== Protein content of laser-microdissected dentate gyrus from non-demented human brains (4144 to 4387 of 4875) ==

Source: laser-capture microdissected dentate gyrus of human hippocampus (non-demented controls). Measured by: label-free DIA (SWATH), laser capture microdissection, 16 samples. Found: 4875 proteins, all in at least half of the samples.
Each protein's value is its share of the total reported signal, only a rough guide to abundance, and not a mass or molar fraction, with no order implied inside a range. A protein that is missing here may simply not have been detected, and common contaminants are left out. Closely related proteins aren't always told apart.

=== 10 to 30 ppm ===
ACAP2; ACOX2; ADCY3; ADGRB2; ADGRB3; AFTPH; AGTPBP1; AHDC1; AIDA; AJM1; AKAP17A.
AKR1C2; ALDH16A1; ALS2; APIP; ARFGAP3; ARFGEF2; ARHGAP12; ARHGAP21; ARID2; ARPC1B; ASB3.
ASPHD1; ATG2A; ATG5; ATP13A2; BHMT; BIRC6; BRSK2; BYSL; C1QB; C2orf49; C3orf38.
CA8; CCDC136; CD99L2; CDH11; CEBPZ; CEMIP2; CLPX; CLSTN2; CMSS1; CNDP1; CNOT11.
COMMD2; COMMD5; COQ10A; CPOX; CRHBP; CRPPA; CSNK1E; CTDP1; CXADR; CYB5A; CYHR1.
DBR1; DCAF13; DDX41; DGKQ; DMAP1; DNMT1; ECSIT; EIF2B1; EIF2B2; ELAC2; ELFN2.
EP400; ERGIC2; FCGR1A; FCSK; FLCN; FNTB; FOCAD; GABPA; GABRQ; GARNL3; GAS2L1.
GATB; GEMIN4; GFM2; GGT7; GLS2; GNA12; GOLM1; GPR162; GPRASP1/GPRASP2; GPRASP2; GRIK2.
GRSF1; GRWD1; GTF3C2; HDAC1; HMCES; HSD11B1L; IFI16; IGSF21; IMPACT; INPP5J; INTS2.
INTS6; INTS8; IPO13; ITGAM; ITPR2; JCAD; KCND3; KDM2A; KDM5C; KIAA1549; KIAA2013.
LAMB1; LDHD; LEMD2; LRP11; LRRC20; LSM6; LXN; LYN; LYST; LZIC; MAK16.
MAN1B1; MAP4K3; MAP7D2; MAPK14; MARK1; MDM1; MED16; MLH1; MPHOSPH8; MRPL38; MRPL39.
MRPS10; MTHFD1L; MTMR12; NCOR1; NDC1; NDUFAF5; NFIA; NHERF2; NIBAN2; NIPA1; NMD3.
NMNAT1; NOS1; NR2F1; NSD3; NUDT19; ORC2; ORC3; ORC5; PALD1; PCDH19; PCDH8.
PCNP; PDE8B; PEG10; PHYKPL; PI4KB; PIK3CB; PIPOX; PLPP1; POLR3A; PPP4R2; PRKN.
PRPF40B; PSMG2; PTDSS2; PTPN9; PTPRF; PTPRN2; QPRT; QSOX2; RAB30; RABGAP1L; RAPH1.
RBM6; RELA; RGS7BP; RIPOR1; RMDN2; RNF112; RPS6KA4; RRP12; SBF2; SCD5; SEC24A.
SERAC1; SHANK1; SHANK2; SIPA1L3; SIRT1; SLC16A1; SLC16A7; SLC22A15; SLC7A11; SMAD1/SMAD5; SMNDC1.
SNRPF; SPEN; SPRYD3; SPTLC1; STAG2; STK25; STON2; SUPV3L1; SYNM; SYT12; TAGLN.
TAPT1; TATDN1; TBR1; TEX2; TGFBI; TMCC1; TMCC2; TMEM132A; TMEM132B; TMEM94; TOX4.
TP53I3; TRAPPC11; TRAPPC8; TRHDE; TRIM32; TRMT6; TTC19; TTC33; TUB; UNC45A; UPRT.
USP22; USP34; VIRMA; VWA8; WDR41; XPC; XPO6; YIF1A; YIPF6; YY2; ZBTB16.
ZC3H18; ZMYM2.